# mycP5 (Mycosin-5) in Mycobacterium tuberculosis [O53945]

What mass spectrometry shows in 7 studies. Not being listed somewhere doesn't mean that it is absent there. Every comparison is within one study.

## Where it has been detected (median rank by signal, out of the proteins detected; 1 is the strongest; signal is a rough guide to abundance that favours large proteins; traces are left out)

* cultured cells | no. 1200 of 2100 (6 studies, 140 to 1600)

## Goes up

* acid stress pH 4.5 vs pH 6.5 [culture filtrate of Mycobacterium tuberculosis clinical isolate S169 cultures]: 3.2-fold (n=3)

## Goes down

* acid stress pH 4.5 vs pH 6.5 [cell lysate of Mycobacterium tuberculosis clinical isolate S169 cultures]: 2-fold (n=3)